# Mus musculus Erlin2 – Erlin-2 (entries 1 to 242 of 485)

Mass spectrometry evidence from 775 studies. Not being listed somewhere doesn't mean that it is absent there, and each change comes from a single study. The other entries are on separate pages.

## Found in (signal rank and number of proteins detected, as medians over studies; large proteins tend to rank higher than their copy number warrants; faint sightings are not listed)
splenic red pulp macrophages [no. 240 of 6400 (1 study)]
mini-oocytes [no. 270 of 6000 (1 study)]
gastric epithelial cells [no. 280 of 4400 (1 study)]
round spermatids [no. 350 of 6100 (2 studies, 340 to 360)]
alveolar type 2 cells [no. 300 of 3700 (1 study)]
cortical cultures [no. 340 of 4200 (1 study)]
hepatoma cells [no. 490 of 8600 (1 study)]
γδT17 cells [no. 410 of 6100 (1 study)]
cortical astrocytes [no. 430 of 6500 (1 study)]
testis [no. 420 of 5200 (9 studies, middle half 350 to 650)]
intestinal epithelial cells [no. 510 of 7300 (1 study)]
forebrain [no. 520 of 7600 (1 study)]
intestinal crypt (Paneth cell-enriched) [no. 200 of 1000 (1 study)]
small intestine epithelium [no. 420 of 4200 (2 studies, 280 to 560)]
circle of Willis [no. 420 of 4000 (1 study)]
cortical cultures (Mus musculus with Human alphaherpesvirus 1) [no. 430 of 4100 (1 study)]
brain endothelial cells [no. 380 of 3100 (7 studies, 350 to 1400)]
intestinal villus [no. 220 of 1000 (1 study)]
liver sinusoidal endothelial cells [no. 550 of 6500 (1 study)]
colon epithelium (Mus musculus with Citrobacter rodentium) [no. 540 of 6300 (1 study)]
intestine [no. 560 of 6000 (4 studies, 340 to 1600)]
neural retina [no. 570 of 6200 (2 studies, 400 to 740)]
sublingual gland [no. 450 of 3900 (1 study)]
podocytes [no. 530 of 5500 (2 studies, 390 to 680)]
visceral adipose tissue [no. 590 of 6300 (2 studies, 560 to 620)]
submandibular gland [no. 460 of 3900 (1 study)]
sperm [no. 490 of 4200 (3 studies, 340 to 640)]
primary neurons [no. 720 of 9200 (1 study)]
peritoneal macrophages [no. 630 of 6800 (1 study)]
gonadal white adipocytes [no. 670 of 7600 (1 study)]
astrocytes [no. 640 of 6800 (2 studies, 610 to 670)]
microglia [no. 600 of 6000 (9 studies, middle half 530 to 670)]
hematopoietic stem cells [no. 560 of 5100 (2 studies, 560 to 570)]
kidney tubules [no. 630 of 6100 (2 studies, 590 to 660)]
GT1-7 cells [no. 490 of 3700 (1 study)]
cultured microglia [no. 690 of 7000 (1 study)]
pancreatic islets [no. 620 of 5500 (7 studies, 260 to 1000)]
dentate gyrus granule cell layer [no. 510 of 3700 (1 study)]
cortico-hippocampal neurons [no. 510 of 3800 (1 study)]
MutuDC cells [no. 670 of 6400 (1 study)]
cardiac outflow tract [no. 680 of 6200 (1 study)]
liver-recruited macrophages [no. 600 of 4600 (1 study)]
small intestine [no. 690 of 6000 (2 studies, 470 to 910)]
lung fibroblasts [no. 750 of 7100 (1 study)]
reprogrammed hepatocytes [no. 590 of 3800 (1 study)]
adipose tissue [no. 770 of 6500 (1 study)]
cornea [no. 300 of 1000 (2 studies, 220 to 380)]
cortical thymic epithelial cells [no. 520 of 2900 (1 study)]
B16 cells [no. 740 of 5600 (1 study)]
hematopoietic progenitor cells [no. 810 of 6600 (1 study)]
pulmonary artery smooth muscle cells [no. 470 of 2200 (1 study)]
kidney medullary cells [no. 650 of 4200 (1 study)]
proximal colon [no. 780 of 5900 (1 study)]
kidney [no. 700 of 4800 (28 studies, middle half 580 to 810)]
Purkinje cells [no. 520 of 2600 (1 study)]
large intestine [no. 870 of 7300 (1 study)]
intestinal organoids [no. 690 of 4600 (3 studies, 640 to 1300)]
subcutaneous adipose tissue [no. 810 of 6200 (2 studies, 590 to 1000)]
retina [no. 570 of 3000 (16 studies, middle half 490 to 720)]
KP-1 cells [no. 620 of 3600 (1 study)]
cortical neurons [no. 730 of 4900 (9 studies, middle half 520 to 900)]
gonadal adipose tissue [no. 840 of 6400 (1 study)]
forebrain excitatory neurons [no. 720 of 4700 (1 study)]
distal colon [no. 820 of 6000 (1 study)]
stomach [no. 930 of 7700 (3 studies, 770 to 980)]
glomerular endothelial cells [no. 680 of 4000 (1 study)]
bone marrow-derived dendritic cells (Mus musculus with Murine coronavirus) [no. 540 of 2600 (1 study)]
spinal cord macrophages [no. 990 of 8400 (1 study)]
epididymal white adipose tissue [no. 740 of 4600 (4 studies, 280 to 1700)]
gonadal white adipose tissue [no. 360 of 1000 (1 study)]
intestinal smooth muscle [no. 350 of 960 (1 study)]
prostate [no. 640 of 3100 (2 studies, 640 to 650)]
colon epithelial cells [no. 810 of 4700 (5 studies, 230 to 970)]
back skin dermis [no. 510 of 1900 (1 study)]
mixed forebrain culture [no. 680 of 3300 (1 study)]
cortical neurons (Mus musculus with West Nile virus) [no. 830 of 4800 (1 study)]
peritoneal exudate cells [no. 820 of 4700 (1 study)]
Neuro-2a cells [no. 870 of 5200 (4 studies, 640 to 1800)]
pancreatic cancer organoids [no. 860 of 5100 (1 study)]
peritoneal mast cells [no. 820 of 4700 (1 study)]
hippocampal CA pyramidal cell layer [no. 740 of 3800 (1 study)]
cortical GFP-negative cells [no. 760 of 3900 (2 studies, 680 to 840)]
cecum [no. 800 of 4200 (1 study)]
dorsal root ganglion macrophages [no. 530 of 1900 (1 study)]
sciatic nerve [no. 1000 of 6400 (5 studies, 840 to 1600)]
cone photoreceptors [no. 420 of 1100 (1 study)]
E0771 cells [no. 970 of 6000 (1 study)]
subcutaneous white adipose tissue [no. 960 of 5900 (2 studies, 870 to 1100)]
preosteoclasts [no. 940 of 5600 (1 study)]
dorsal root ganglion [no. 1100 of 7900 (3 studies, 660 to 1200)]
macrophages [no. 940 of 5500 (2 studies, 850 to 1000)]
mIMCD-3 cells [no. 900 of 5100 (2 studies, 860 to 950)]
tenocytes [no. 1000 of 6200 (1 study)]
lacrimal gland [no. 490 of 1500 (1 study)]
feces (microbial community with Mus musculus) [no. 350 of 750 (1 study)]
B16-F10 cells [no. 1100 of 7400 (1 study)]
pluripotent stem cells [no. 1100 of 7000 (1 study)]
glomeruli [no. 1300 of 9700 (1 study)]
spermatocytes [no. 1100 of 7000 (1 study)]
fibroblasts [no. 1000 of 6400 (2 studies, 990 to 1100)]
fetal liver HSPCs [no. 800 of 3800 (1 study)]
jejunum [no. 890 of 4500 (4 studies, 490 to 1700)]
MIN6 cells [no. 1000 of 5600 (2 studies, 900 to 1100)]
brown adipose tissue [no. 880 of 4300 (11 studies, middle half 840 to 970)]
Paneth cells (Mus musculus with Salmonella enterica) [no. 910 of 4600 (1 study)]
bone marrow-derived dendritic cells [no. 730 of 2900 (2 studies, 520 to 930)]
liver endothelial cells [no. 870 of 4100 (1 study)]
LLC cells [no. 1000 of 5500 (1 study)]
ovary [no. 1100 of 6900 (2 studies, 900 to 1400)]
cornea (Mus musculus with Homo sapiens) [no. 390 of 830 (1 study)]
BV-2 cells [no. 1100 of 6000 (5 studies, 850 to 4000)]
thoracic aorta [no. 1200 of 7900 (1 study)]
spinal cord stem cell cultures [no. 960 of 4900 (1 study)]
inhibitory forebrain neurons [no. 860 of 3800 (1 study)]
LM3 cells [no. 1100 of 5800 (1 study)]
prefrontal cortex [no. 1100 of 5600 (4 studies, 1000 to 1100)]
diaphragm [no. 1100 of 6100 (1 study)]
osteoclasts [no. 830 of 3400 (1 study)]
nucleus pulposus [no. 920 of 4300 (1 study)]
lung endothelial cells [no. 430 of 900 (1 study)]
Y1 cells [no. 830 of 3400 (1 study)]
neural stem cells [no. 860 of 3600 (4 studies, 390 to 2000)]
Paneth cells [no. 980 of 4600 (1 study)]
hippocampal neurons [no. 1300 of 8000 (1 study)]
thalamus [no. 1000 of 5200 (2 studies, 950 to 1100)]
mesangial cells [no. 860 of 3500 (1 study)]
lung [no. 1100 of 5700 (19 studies, middle half 880 to 1500)]
rod photoreceptors [no. 480 of 1100 (1 study)]
paw skin [no. 1200 of 6900 (2 studies, 1100 to 1400)]
neocortex [no. 1100 of 5100 (1 study)]
abscess interface (Mus musculus with Staphylococcus aureus) [no. 700 of 2200 (1 study)]
ileum [no. 930 of 3800 (2 studies, 790 to 1100)]
IMG microglial cells [no. 1300 of 7700 (2 studies, 1100 to 1500)]
lung neutrophils [no. 960 of 4000 (2 studies, 620 to 1300)]
ear dermis [no. 680 of 2000 (1 study)]
embryo head [no. 1300 of 7400 (1 study)]
ventral tegmental area [no. 880 of 3200 (1 study)]
spermatogonia [no. 1200 of 5900 (2 studies, 780 to 1600)]
MH22a cells [no. 1200 of 6300 (1 study)]
calvarial osteoblasts [no. 1100 of 4800 (1 study)]
pancreatic beta cells [no. 820 of 2700 (2 studies, 500 to 1100)]
cultured hippocampal neurons [no. 1100 of 4400 (1 study)]
cardiomyocytes [no. 1000 of 3900 (2 studies, 850 to 1200)]
head [no. 1200 of 5800 (1 study)]
posterior presomitic mesoderm [no. 1400 of 7400 (1 study)]
hypothalamus [no. 1000 of 3900 (7 studies, 800 to 1500)]
anterior presomitic mesoderm [no. 1400 of 7500 (1 study)]
KPK cells [no. 990 of 3700 (1 study)]
suprachiasmatic nucleus [no. 630 of 1500 (1 study)]
somites [no. 1400 of 7500 (1 study)]
cecal submucosal edema [no. 740 of 2100 (1 study)]
hippocampal slice culture [no. 690 of 1800 (1 study)]
cerebellum [no. 1000 of 3600 (11 studies, middle half 740 to 1200)]
small cell lung cancer cells [no. 1300 of 5700 (1 study)]
RAW264.7 cells [no. 1200 of 4900 (5 studies, 460 to 2200)]
intestinal crypts [no. 1000 of 3800 (2 studies, 270 to 1800)]
embryo [no. 1200 of 5400 (2 studies)]
skin fibroblasts [no. 1200 of 5400 (1 study)]
ML-1 cells [no. 1400 of 7000 (1 study)]
hepatocytes [no. 1200 of 4900 (4 studies, 740 to 1400)]
striatum [no. 1300 of 5700 (7 studies, 770 to 3400)]
bEnd.3 cells [no. 1200 of 5300 (2 studies, 990 to 1500)]
brainstem [no. 1200 of 5000 (2 studies, 1200 to 1300)]
thymus [no. 1500 of 7800 (3 studies, 1500 to 2300)]
lymph node fibroblastic reticular cells [no. 920 of 2800 (1 study)]
brain [no. 1300 of 5300 (41 studies, middle half 990 to 1600)]
kidney (Mus musculus with Mouse kidney parvovirus) [no. 800 of 2100 (1 study)]
spleen [no. 1400 of 6300 (12 studies, middle half 900 to 1600)]
bone marrow [no. 1400 of 6200 (3 studies, 1100 to 2400)]
NIH-3T3 cells [no. 1300 of 5300 (6 studies, 770 to 3200)]
type II pneumocytes [no. 710 of 1600 (1 study)]
kidney cortex [no. 740 of 1700 (2 studies, 720 to 760)]
middle cerebral artery [no. 590 of 1100 (1 study)]
retinal progenitor cells [no. 1200 of 4700 (1 study)]
MEF cells [no. 1300 of 5100 (1 study)]
EpH4 cells [no. 780 of 1800 (1 study)]
aortic arch [no. 760 of 1700 (1 study)]
muscle stem cells [no. 1400 of 5900 (2 studies, 510 to 2300)]
hippocampus [no. 1200 of 4400 (38 studies, middle half 1100 to 1500)]
colon [no. 1100 of 3300 (12 studies, middle half 810 to 1200)]
Hoxb8-derived neutrophils [no. 1200 of 3900 (1 study)]
colon enterocytes [no. 730 of 1500 (1 study)]
bone marrow-derived macrophages [no. 1200 of 4300 (12 studies, middle half 1100 to 1500)]
pancreatic epithelial cells [no. 1400 of 5400 (1 study)]
kidney glomerulus [no. 1800 of 8800 (1 study)]
full-grown oocytes [no. 1200 of 3800 (2 studies, 780 to 1600)]
glomerulus [no. 1200 of 4200 (5 studies, 490 to 1600)]
C2C12 cells [no. 1500 of 6100 (2 studies, 1300 to 1700)]
colonic mucus [no. 750 of 1500 (1 study)]
back skin [no. 1200 of 3600 (1 study)]
embryonic fibroblasts [no. 1300 of 4800 (26 studies, middle half 950 to 1700)]
leukemia stem cells [no. 1500 of 6100 (2 studies, 1200 to 1900)]
cancer-associated fibroblasts [no. 1400 of 5500 (1 study)]
spinal cord neural stem cells [no. 1400 of 5400 (1 study)]
preMegE bone marrow progenitors [no. 1300 of 4200 (1 study)]
Hoxb8 progenitor cells [no. 1400 of 4800 (1 study)]
spleen B cells [no. 1500 of 5900 (2 studies, 1400 to 1700)]
activated B cells [no. 1800 of 7800 (2 studies, 1500 to 2100)]
frontal cortex [no. 1500 of 5400 (2 studies, 1100 to 1800)]
embryonic stem cells [no. 1400 of 4900 (24 studies, middle half 1200 to 1600)]
embryonic cerebral cortex [no. 1600 of 6200 (2 studies)]
bone marrow neutrophils [no. 1300 of 4000 (3 studies, 1200 to 1300)]
colon absorptive progenitor cells [no. 840 of 1600 (1 study)]
blood progenitor cells [no. 1900 of 8300 (1 study)]
lung tumor [no. 1500 of 5000 (2 studies, 1100 to 1800)]
colon secretory progenitor cells [no. 710 of 1100 (1 study)]
lens [no. 1200 of 3100 (2 studies, 980 to 1400)]
MPC3 cells [no. 1100 of 2500 (1 study)]
cerebral cortex [no. 1500 of 4800 (14 studies, middle half 1200 to 1900)]
oocytes [no. 1300 of 3600 (5 studies, 880 to 2800)]
neural progenitor cells [no. 1400 of 4000 (2 studies, 700 to 2000)]
corpus callosum [no. 1600 of 5100 (2 studies, 1500 to 1600)]
alveolar macrophages [no. 1400 of 4000 (1 study)]
gastrocnemius muscle [no. 1400 of 4100 (3 studies, 1200 to 1700)]
ventral mesencephalon [no. 840 of 1500 (1 study)]
Hoxb8-derived macrophages [no. 1600 of 5100 (2 studies, 1500 to 1700)]
muscle [no. 1300 of 3500 (2 studies, 710 to 1900)]
pericytes [no. 1600 of 5000 (1 study)]
preCFU-E bone marrow progenitors [no. 1500 of 4400 (1 study)]
late 1-cell embryo [no. 1600 of 5200 (2 studies, 1500 to 1800)]
forepaw [no. 1300 of 3500 (1 study)]
immortalized macrophages [no. 1600 of 4900 (1 study)]
ileum (Mus musculus with Schistosoma mansoni) [no. 740 of 1100 (1 study)]
RIL-175 cells [no. 990 of 1900 (1 study)]
iKras PDAC cells [no. 1600 of 5100 (1 study)]
MII oocytes [no. 1600 of 5200 (3 studies, 1400 to 1900)]
small mesenteric artery [no. 750 of 1100 (1 study)]
olfactory bulb [no. 1400 of 3600 (3 studies, 720 to 1800)]
2-cell embryo [no. 1100 of 2200 (1 study)]
cortex [no. 1500 of 4200 (3 studies, 1400 to 3500)]
aorta [no. 1500 of 4000 (4 studies, 1100 to 1900)]
heart left ventricle [no. 1600 of 4600 (4 studies, 980 to 2000)]
caudate putamen [no. 880 of 1500 (1 study)]
skin [no. 1200 of 2700 (3 studies, 1200 to 1300)]
CGR8 cells [no. 1800 of 6000 (1 study)]
pancreatic cancer cells [no. 2000 of 7100 (1 study)]
3T3-L1 adipocytes [no. 1300 of 3000 (1 study)]
late 2-cell embryo [no. 1700 of 5200 (2 studies, 1500 to 1800)]
4-cell embryo [no. 1400 of 3600 (2 studies, 1000 to 1800)]
colon crypt stem cells [no. 940 of 1600 (1 study)]
liver [no. 1600 of 4800 (77 studies, middle half 1300 to 2000)]
primary myoblasts [no. 1700 of 5000 (2 studies, 1500 to 1900)]